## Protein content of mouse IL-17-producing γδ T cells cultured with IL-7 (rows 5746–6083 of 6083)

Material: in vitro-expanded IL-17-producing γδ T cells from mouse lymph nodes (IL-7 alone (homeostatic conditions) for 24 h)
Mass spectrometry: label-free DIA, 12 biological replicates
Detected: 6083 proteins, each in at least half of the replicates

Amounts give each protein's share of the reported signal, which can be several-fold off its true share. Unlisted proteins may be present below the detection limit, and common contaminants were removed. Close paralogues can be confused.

symbol	protein name	share (ppm)	seen in
Pip5k1a	Phosphatidylinositol 4-phosphate 5-kinase type-1 alpha	5.1	11/12
Itpkc	Inositol-trisphosphate 3-kinase C	5.1	12/12
Brpf1	Peregrin	5.1	12/12
Nek1	Serine/threonine-protein kinase Nek1	5.1	12/12
Traf7	E3 ubiquitin-protein ligase TRAF7	5	12/12
Epg5	Ectopic P granules protein 5 homolog	5	12/12
Bag3	BAG family molecular chaperone regulator 3	5	12/12
Mphosph8	M-phase phosphoprotein 8	5	12/12
Znf48	Zinc finger protein 48	5	12/12
Pacs2	Phosphofurin acidic cluster sorting protein 2	5	12/12
Fam193a	Protein FAM193A	5	12/12
Abl1	Tyrosine-protein kinase ABL1	5	12/12
Ambra1	Activating molecule in BECN1-regulated autophagy protein 1	5	12/12
Itm2c	Integral membrane protein 2C	5	8/12
Hax1	HCLS1-associated protein X-1	5	11/12
Fbxo5	F-box only protein 5	5	12/12
Cep128	Centrosomal protein of 128 kDa	5	10/12
Lpgat1	Acyl-CoA:lysophosphatidylglycerol acyltransferase 1	5	12/12
Rora	Nuclear receptor ROR-alpha	4.9	12/12
Hmox1	Heme oxygenase 1	4.9	10/12
Brca1	Breast cancer type 1 susceptibility protein homolog	4.9	12/12
Zfp292	Zinc finger protein 292	4.9	12/12
Pot1	Protection of telomeres protein 1	4.8	12/12
Phactr4	Phosphatase and actin regulator 4	4.8	12/12
Kcna3	Potassium voltage-gated channel subfamily A member 3	4.8	12/12
Mier3	Mesoderm induction early response protein 3	4.8	12/12
R3hdm4	R3H domain-containing protein 4	4.8	12/12
Map6	Microtubule-associated protein 6	4.8	12/12
Rdh13	Retinol dehydrogenase 13	4.8	12/12
R3hdm2	R3H domain-containing protein 2	4.8	12/12
Kmt2e	Inactive histone-lysine N-methyltransferase 2E	4.8	12/12
Ap4s1	AP-4 complex subunit sigma-1	4.7	12/12
Jup	Junction plakoglobin	4.7	12/12
Itga2	Integrin alpha-2	4.7	12/12
Rchy1	RING finger and CHY zinc finger domain-containing protein 1	4.7	12/12
Tmem94	Transmembrane protein 94	4.7	10/12
Dennd1a	DENN domain-containing protein 1A	4.7	12/12
Cnrip1	CB1 cannabinoid receptor-interacting protein 1	4.7	12/12
Kat6a	Histone acetyltransferase KAT6A	4.7	12/12
Mad2l1bp	MAD2L1-binding protein	4.7	11/12
Cep350	Centrosome-associated protein 350	4.7	9/12
Asb2	Ankyrin repeat and SOCS box protein 2	4.7	7/12
Abcb8	Mitochondrial potassium channel ATP-binding subunit	4.6	12/12
Notch1	Neurogenic locus notch homolog protein 1	4.6	12/12
Cdyl2	Chromodomain Y-like protein 2	4.6	12/12
Enpp4	Bis(5'-adenosyl)-triphosphatase enpp4	4.6	12/12
Sh2d1a	SH2 domain-containing protein 1A	4.6	12/12
Pop4	Ribonuclease P protein subunit p29	4.6	12/12
Smcr8	Guanine nucleotide exchange protein SMCR8	4.6	12/12
Itpripl1	Inositol 1,4,5-trisphosphate receptor-interacting protein-like 1	4.6	10/12
Slc25a19	Mitochondrial thiamine pyrophosphate carrier	4.6	12/12
Shq1	Protein SHQ1 homolog	4.6	12/12
Zzz3	ZZ-type zinc finger-containing protein 3	4.6	12/12
Zer1	Protein zer-1 homolog	4.5	12/12
Fam210a	Protein FAM210A	4.5	12/12
Ca13	Carbonic anhydrase 13	4.5	11/12
Bbx	HMG box transcription factor BBX	4.5	12/12
Pknox1	Homeobox protein PKNOX1	4.5	7/12
Rpf1	Ribosome production factor 1	4.5	12/12
Jmy	Junction-mediating and -regulatory protein	4.5	12/12
Mapk8	Mitogen-activated protein kinase 8	4.5	12/12
Hrob	Homologous recombination OB-fold protein	4.4	12/12
Aktip	AKT-interacting protein	4.4	10/12
Shtn1	Shootin-1	4.4	12/12
Tbc1d25	TBC1 domain family member 25	4.4	12/12
Dolk	Dolichol kinase	4.4	12/12
Kbtbd4	Kelch repeat and BTB domain-containing protein 4	4.4	12/12
Cd96	T-cell surface protein tactile	4.4	12/12
Mlxip	MLX-interacting protein	4.3	12/12
Znf668	Zinc finger protein 668	4.3	12/12
Aldh5a1	Succinate-semialdehyde dehydrogenase, mitochondrial	4.3	9/12
Poc1a	POC1 centriolar protein homolog A	4.3	12/12
Dmac2	Distal membrane-arm assembly complex protein 2	4.3	9/12
Sufu	Suppressor of fused homolog	4.3	11/12
Dtx3	Probable E3 ubiquitin-protein ligase DTX3	4.3	12/12
Dhdds	Dehydrodolichyl diphosphate synthase complex subunit Dhdds	4.3	12/12
Ubn2	Ubinuclein-2	4.2	11/12
Rnf135	E3 ubiquitin-protein ligase RNF135	4.2	12/12
Csgalnact2	Chondroitin sulfate N-acetylgalactosaminyltransferase 2	4.2	12/12
Lpar6	Lysophosphatidic acid receptor 6	4.2	12/12
Slx4	Structure-specific endonuclease subunit SLX4	4.2	12/12
Them4	Acyl-coenzyme A thioesterase THEM4	4.2	12/12
Cdt1	DNA replication factor Cdt1	4.2	12/12
Dcp1b	mRNA-decapping enzyme 1B	4.1	12/12
Zcrb1	Zinc finger CCHC-type and RNA-binding motif-containing protein 1	4.1	12/12
Dcun1d2	DCN1-like protein 2	4.1	7/12
Arid3a	AT-rich interactive domain-containing protein 3A	4.1	12/12
Pycr1	Pyrroline-5-carboxylate reductase 1, mitochondrial	4.1	12/12
Pinx1	PIN2/TERF1-interacting telomerase inhibitor 1	4.1	12/12
Sox13	Transcription factor SOX-13	4.1	12/12
Mastl	Serine/threonine-protein kinase greatwall	4.1	12/12
Fastkd5	FAST kinase domain-containing protein 5, mitochondrial	4.1	12/12
Aamdc	Mth938 domain-containing protein	4.1	12/12
Naf1	H/ACA ribonucleoprotein complex non-core subunit NAF1	4.1	12/12
Mms22l	Protein MMS22-like	4.1	12/12
Cenpx	Centromere protein X	4.1	12/12
Igf2bp3	Insulin-like growth factor 2 mRNA-binding protein 3	4	12/12
Dusp12	Dual specificity protein phosphatase 12	4	11/12
Ska3	SKA complex subunit 3	4	12/12
Ndst1	Bifunctional heparan sulfate N-deacetylase/N-sulfotransferase 1	4	12/12
Inpp5k	Inositol polyphosphate 5-phosphatase K	4	11/12
Mga	MAX gene-associated protein	4	12/12
Plekhm1	Pleckstrin homology domain-containing family M member 1	4	12/12
Ptma	Prothymosin alpha	4	12/12
Pex1	Peroxisomal ATPase PEX1	4	12/12
Palm3	Paralemmin-3	4	12/12
Tmem237	Transmembrane protein 237	3.9	8/12
Pus3	tRNA pseudouridine(38/39) synthase	3.9	8/12
Acrbp	Acrosin-binding protein	3.9	12/12
Ccdc91	Coiled-coil domain-containing protein 91	3.9	11/12
Trmu	Mitochondrial tRNA-specific 2-thiouridylase 1	3.9	12/12
Jmjd1c	Probable JmjC domain-containing histone demethylation protein 2C	3.9	12/12
Tpcn1	Two pore calcium channel protein 1	3.9	12/12
Fam120b	Constitutive coactivator of peroxisome proliferator-activated receptor gamma	3.8	12/12
Wwox	WW domain-containing oxidoreductase	3.8	12/12
Scap	Sterol regulatory element-binding protein cleavage-activating protein	3.8	12/12
Anapc11	Anaphase-promoting complex subunit 11	3.8	12/12
Faap100	Fanconi anemia core complex-associated protein 100	3.8	12/12
Ap4b1	AP-4 complex subunit beta-1	3.8	12/12
Lrrc41	Leucine-rich repeat-containing protein 41	3.8	12/12
Ddx11	ATP-dependent DNA helicase DDX11	3.8	7/12
Gatad1	GATA zinc finger domain-containing protein 1	3.8	12/12
Ncor2	Nuclear receptor corepressor 2	3.7	12/12
Rnf6	E3 ubiquitin-protein ligase RNF6	3.7	12/12
Atp8b2	Phospholipid-transporting ATPase ID	3.7	12/12
Aff4	AF4/FMR2 family member 4	3.7	12/12
Cysltr1	Cysteinyl leukotriene receptor 1	3.7	12/12
Znf280d	Zinc finger protein 280D	3.7	12/12
Crocc	Rootletin	3.7	12/12
Ano8	Anoctamin-8	3.7	12/12
Znf22	Zinc finger protein 22	3.7	12/12
Il17ra	Interleukin-17 receptor A	3.6	11/12
Mrtfa	Myocardin-related transcription factor A	3.6	12/12
Rell1	RELT-like protein 1	3.6	12/12
Dennd6a	Protein DENND6A	3.5	12/12
Msantd2	Myb/SANT-like DNA-binding domain-containing protein 2	3.5	12/12
Mocos	Molybdenum cofactor sulfurase	3.5	12/12
P3h1	Prolyl 3-hydroxylase 1	3.5	12/12
Unkl	Putative E3 ubiquitin-protein ligase UNKL	3.5	12/12
Szt2	KICSTOR complex protein SZT2	3.5	12/12
Wrn	Bifunctional 3'-5' exonuclease/ATP-dependent helicase WRN	3.5	12/12
Npat	Protein NPAT	3.5	12/12
Wee1	Wee1-like protein kinase	3.5	12/12
Cxcr4	C-X-C chemokine receptor type 4	3.4	12/12
Armcx3	Armadillo repeat-containing X-linked protein 3	3.4	12/12
Uvssa	UV-stimulated scaffold protein A	3.4	12/12
Stard10	START domain-containing protein 10	3.4	10/12
Zhx3	Zinc fingers and homeoboxes protein 3	3.4	12/12
Slc35f2	Solute carrier family 35 member F2	3.4	12/12
Cenpu	Centromere protein U	3.4	12/12
Acd	Adrenocortical dysplasia protein	3.4	12/12
Pde4dip	Myomegalin	3.4	11/12
Phka2	Phosphorylase b kinase regulatory subunit alpha, liver isoform	3.4	11/12
Akt3	RAC-gamma serine/threonine-protein kinase	3.3	11/12
Nudt19	Acyl-coenzyme A diphosphatase NUDT19	3.3	9/12
Rps6kb2	Ribosomal protein S6 kinase beta-2	3.3	9/12
Gata3	Trans-acting T-cell-specific transcription factor GATA-3	3.3	12/12
Camsap2	Calmodulin-regulated spectrin-associated protein 2	3.3	12/12
Tmco6	Transmembrane and coiled-coil domain-containing protein 6	3.3	12/12
Ydjc	Carbohydrate deacetylase	3.3	11/12
Ccne1	G1/S-specific cyclin-E1	3.2	10/12
Donson	Protein downstream neighbor of Son	3.2	12/12
Nrde2	Nuclear exosome regulator NRDE2	3.2	10/12
Mars2	Methionine--tRNA ligase, mitochondrial	3.2	12/12
Lyst	Lysosomal-trafficking regulator	3.2	12/12
Rest	RE1-silencing transcription factor	3.2	12/12
Ccdc82	Coiled-coil domain-containing protein 82	3.2	12/12
Znf451	E3 SUMO-protein ligase ZNF451	3.2	12/12
Fancg	Fanconi anemia group G protein homolog	3.2	12/12
Ube3b	Ubiquitin-protein ligase E3B	3.2	12/12
Lgmn	Legumain	3.2	12/12
Nat9	Alpha/beta-tubulin-N-acetyltransferase 9	3.1	10/12
Nabp2	SOSS complex subunit B1	3.1	12/12
Ddit4	DNA damage-inducible transcript 4 protein	3.1	10/12
Tomm40l	Mitochondrial import receptor subunit TOM40B	3.1	12/12
Neil3	Endonuclease 8-like 3	3.1	12/12
Otud5	OTU domain-containing protein 5	3.1	12/12
Ice1	Little elongation complex subunit 1	3.1	12/12
Rusc1	AP-4 complex accessory subunit RUSC1	3.1	12/12
Zfp809	Zinc finger protein 809	3.1	12/12
Sgo2a	Shugoshin 2A	3.1	12/12
Lmtk2	Serine/threonine-protein kinase LMTK2	3	12/12
Cfap410	Cilia- and flagella-associated protein 410	3	12/12
Mllt10	Protein AF-10	3	12/12
Gpatch4	G patch domain-containing protein 4	3	12/12
Cntrob	Centrobin	3	12/12
Snx14	Sorting nexin-14	3	12/12
Phyh	Phytanoyl-CoA dioxygenase, peroxisomal	3	12/12
Mcrs1	Microspherule protein 1	3	8/12
Iqce	IQ domain-containing protein E	3	12/12
Lztr1	Leucine-zipper-like transcriptional regulator 1	3	12/12
Tet2	Methylcytosine dioxygenase TET2	2.9	11/12
Rrn3	RNA polymerase I-specific transcription initiation factor RRN3	2.9	12/12
Acad10	Acyl-CoA dehydrogenase family member 10	2.9	12/12
Nsd1	Histone-lysine N-methyltransferase, H3 lysine-36 specific	2.9	9/12
Zcchc4	rRNA N(6)-adenosine-methyltransferase ZCCHC4	2.9	12/12
Ulk1	Serine/threonine-protein kinase ULK1	2.9	12/12
Map3k1	Mitogen-activated protein kinase kinase kinase 1	2.9	12/12
Med7	Mediator of RNA polymerase II transcription subunit 7	2.9	12/12
Aggf1	Angiogenic factor with G patch and FHA domains 1	2.9	12/12
Cep120	Centrosomal protein of 120 kDa	2.9	12/12
Gtpbp2	GTP-binding protein 2	2.8	12/12
Tnfrsf10b	Tumor necrosis factor receptor superfamily member 10B	2.8	9/12
Znf131	Zinc finger protein 131	2.8	12/12
Gstcd	Glutathione S-transferase C-terminal domain-containing protein	2.8	12/12
Slc35d1	Nucleotide sugar transporter SLC35D1	2.8	9/12
Rnf34	E3 ubiquitin-protein ligase RNF34	2.8	12/12
Rilpl1	RILP-like protein 1	2.8	12/12
Gse1	Genetic suppressor element 1	2.8	12/12
Lfng	Beta-1,3-N-acetylglucosaminyltransferase lunatic fringe	2.7	7/12
Acsm2	Acyl-coenzyme A synthetase ACSM2, mitochondrial	2.7	8/12
Spryd7	SPRY domain-containing protein 7	2.7	12/12
Nme3	Nucleoside diphosphate kinase 3	2.7	12/12
Eng	Endoglin	2.7	10/12
Slc27a1	Long-chain fatty acid transport protein 1	2.7	11/12
Vps13b	Intermembrane lipid transfer protein VPS13B	2.7	12/12
Zhx1	Zinc fingers and homeoboxes protein 1	2.7	12/12
Slc35e2a	Solute carrier family 35 member E2A	2.6	12/12
Atrip	ATR-interacting protein	2.6	12/12
Uqcc3	Ubiquinol-cytochrome-c reductase complex assembly factor 3	2.6	7/12
Mlx	Max-like protein X	2.6	12/12
Tjp3	Tight junction protein ZO-3	2.6	12/12
Ppfia3	Liprin-alpha-3	2.6	9/12
Wwp2	NEDD4-like E3 ubiquitin-protein ligase WWP2	2.6	12/12
Flcn	Folliculin	2.6	8/12
Clcn4	H(+)/Cl(-) exchange transporter 4	2.6	11/12
Polr3e	DNA-directed RNA polymerase III subunit RPC5	2.6	11/12
Slfn5	Schlafen family member 5	2.6	12/12
Znf219	Zinc finger protein 219	2.6	12/12
Hmgcr	3-hydroxy-3-methylglutaryl-coenzyme A reductase	2.6	12/12
Plxna1	Plexin-A1	2.5	12/12
Igfals	Insulin-like growth factor-binding protein complex acid labile subunit	2.5	7/12
Mapk8ip3	C-Jun-amino-terminal kinase-interacting protein 3	2.5	12/12
Dpagt1	UDP-N-acetylglucosamine--dolichyl-phosphate N-acetylglucosaminephosphotransferase	2.5	10/12
Mbip	MAP3K12-binding inhibitory protein 1	2.5	11/12
Rab32	Ras-related protein Rab-32	2.5	12/12
Spag5	Sperm-associated antigen 5	2.4	12/12
Flywch1	FLYWCH-type zinc finger-containing protein 1	2.4	9/12
St3gal3	CMP-N-acetylneuraminate-beta-1,4-galactoside alpha-2,3-sialyltransferase	2.4	9/12
Zbtb33	Transcriptional regulator Kaiso	2.4	12/12
Gstm6	Glutathione S-transferase Mu 6	2.4	6/12
Xxylt1	Xyloside xylosyltransferase 1	2.4	9/12
Sdhaf2	Succinate dehydrogenase assembly factor 2, mitochondrial	2.4	10/12
Camsap1	Calmodulin-regulated spectrin-associated protein 1	2.4	12/12
Tlk1	Serine/threonine-protein kinase tousled-like 1	2.4	12/12
Txndc11	Thioredoxin domain-containing protein 11	2.4	9/12
Abl2	Tyrosine-protein kinase ABL2	2.4	12/12
Slc2a6	Solute carrier family 2, facilitated glucose transporter member 6	2.3	11/12
Ryr2	Ryanodine receptor 2	2.3	12/12
Epc2	Enhancer of polycomb homolog 2	2.3	11/12
Ptrh1	Probable peptidyl-tRNA hydrolase	2.3	9/12
Mettl1	tRNA (guanine-N(7)-)-methyltransferase	2.3	12/12
Znf609	Zinc finger protein 609	2.2	12/12
Spats2	Spermatogenesis-associated serine-rich protein 2	2.2	9/12
Fosl2	Fos-related antigen 2	2.2	6/12
Numbl	Numb-like protein	2.2	8/12
Slc36a1	Proton-coupled amino acid transporter 1	2.2	12/12
Helq	Helicase POLQ-like	2.2	12/12
Zfp646	Zinc finger protein 646	2.2	12/12
Cobll1	Cordon-bleu protein-like 1	2.2	12/12
Recql5	ATP-dependent DNA helicase Q5	2.2	12/12
Ptprs	Receptor-type tyrosine-protein phosphatase S	2.2	11/12
Stk16	Serine/threonine-protein kinase 16	2.2	12/12
Hivep1	Zinc finger protein 40	2.1	9/12
Cenpk	Centromere protein K	2.1	11/12
Extl3	Exostosin-like 3	2.1	11/12
Zbtb14	Zinc finger and BTB domain-containing protein 14	2.1	12/12
Taf1b	TATA box-binding protein-associated factor RNA polymerase I subunit B	2.1	12/12
Tti1	TELO2-interacting protein 1 homolog	2.1	12/12
Gen1	Flap endonuclease GEN homolog 1	2	12/12
Polr3h	DNA-directed RNA polymerase III subunit RPC8	2	12/12
Ankrd11	Ankyrin repeat domain-containing protein 11	2	12/12
Irf6	Interferon regulatory factor 6	2	12/12
Adat1	tRNA-specific adenosine deaminase 1	1.9	12/12
Fanca	Fanconi anemia group A protein homolog	1.9	10/12
Slc26a2	Sulfate transporter	1.9	12/12
Ncam1	Neural cell adhesion molecule 1	1.9	10/12
Dmac2l	ATP synthase subunit s, mitochondrial	1.9	6/12
Znf513	Zinc finger protein 513	1.9	12/12
Trio	Triple functional domain protein	1.9	12/12
Gxylt1	Glucoside xylosyltransferase 1	1.8	12/12
E2f8	Transcription factor E2F8	1.8	12/12
Itga6	Integrin alpha-6	1.8	12/12
Tnfrsf26	Tumor necrosis factor receptor superfamily member 26	1.8	12/12
Dop1a	Protein DOP1A	1.8	9/12
Fbxo33	F-box only protein 33	1.7	7/12
Sh3bp2	SH3 domain-binding protein 2	1.7	12/12
Dhx40	Probable ATP-dependent RNA helicase DHX40	1.7	12/12
Atp11a	Phospholipid-transporting ATPase IH	1.7	12/12
Daglb	Diacylglycerol lipase-beta	1.7	11/12
Zeb1	Zinc finger E-box-binding homeobox 1	1.7	12/12
Gpam	Glycerol-3-phosphate acyltransferase 1, mitochondrial	1.6	11/12
Dnmbp	Dynamin-binding protein	1.6	11/12
Gtpbp8	GTP-binding protein 8	1.6	12/12
Zfand5	AN1-type zinc finger protein 5	1.6	12/12
Nlrp1b	NACHT, LRR and PYD domains-containing protein 1b allele 1	1.6	9/12
Rgl2	Ral guanine nucleotide dissociation stimulator-like 2	1.5	12/12
Leng1	Leukocyte receptor cluster member 1 homolog	1.5	12/12
Proser1	Proline and serine-rich protein 1	1.5	7/12
Apc	Adenomatous polyposis coli protein	1.4	11/12
Plscr3	Phospholipid scramblase 3	1.4	12/12
Rmnd1	Required for meiotic nuclear division protein 1 homolog	1.4	7/12
Gja1	Gap junction alpha-1 protein	1.4	12/12
Slc43a2	Large neutral amino acids transporter small subunit 4	1.4	12/12
Fhip2b	FHF complex subunit HOOK-interacting protein 2B	1.4	7/12
Atf7	Cyclic AMP-dependent transcription factor ATF-7	1.4	11/12
Edrf1	Erythroid differentiation-related factor 1	1.3	12/12
Fzr1	Fizzy-related protein homolog	1.3	12/12
Cep170b	Centrosomal protein of 170 kDa protein B	1.3	12/12
Ice2	Little elongation complex subunit 2	1.2	7/12
Ndufv3	NADH dehydrogenase [ubiquinone] flavoprotein 3, mitochondrial	1.2	11/12
Heatr5a	HEAT repeat-containing protein 5A	1.2	11/12
Efemp1	EGF-containing fibulin-like extracellular matrix protein 1	1.1	11/12
Cnnm2	Metal transporter CNNM2	1.1	9/12
Lsm11	U7 snRNA-associated Sm-like protein LSm11	1	12/12
Bltp1	Bridge-like lipid transfer protein family member 1	1	10/12
Tpst1	Protein-tyrosine sulfotransferase 1	0.94	6/12
Mylk	Myosin light chain kinase, smooth muscle	0.93	9/12
Zc3h12d	Probable ribonuclease ZC3H12D	0.92	9/12
Mast4	Microtubule-associated serine/threonine-protein kinase 4	0.91	11/12
Cln3	Battenin	0.84	11/12
Clec16a	Protein CLEC16A	0.84	11/12
Kmt5b	Histone-lysine N-methyltransferase KMT5B	0.82	10/12
Insr	Insulin receptor	0.81	11/12
Pex7	Peroxisomal targeting signal 2 receptor	0.81	7/12
Cramp1	Protein cramped-like	0.79	12/12
Mcm9	DNA helicase MCM9	0.78	8/12
Narf	Nuclear prelamin A recognition factor	0.71	12/12
Bap1	Ubiquitin carboxyl-terminal hydrolase BAP1	0.6	12/12
Palm	Paralemmin-1	0.6	9/12
Meak7	MTOR-associated protein MEAK7	0.6	9/12
Arel1	Apoptosis-resistant E3 ubiquitin protein ligase 1	0.45	8/12
Setd5	Histone-lysine N-methyltransferase SETD5	0.43	7/12
Hmgn3	High mobility group nucleosome-binding domain-containing protein 3	0.42	9/12
Gzf1	GDNF-inducible zinc finger protein 1	0.42	12/12
Eral1	GTPase Era, mitochondrial	0.39	10/12
Snrk	SNF-related serine/threonine-protein kinase	0.32	11/12
Arhgap19	Rho GTPase-activating protein 19	0.25	7/12